## Tyrosine-protein kinase (Jak1), Cricetulus griseus

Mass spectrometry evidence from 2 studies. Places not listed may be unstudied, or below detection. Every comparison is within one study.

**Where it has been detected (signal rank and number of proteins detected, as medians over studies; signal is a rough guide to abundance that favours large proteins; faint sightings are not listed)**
* CHO-K1 cells; no. 2000 of 5000 (2 studies, 1900 to 2200)
* CHO-K1GS cells; no. 3200 of 4700 (1 study)

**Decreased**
* non-antibody-producing CHO-K1GS cells grown in shake-flask culture | stationary phase (168 h) vs exponential growth phase (96 h) | quantified only in Exponential (n=4)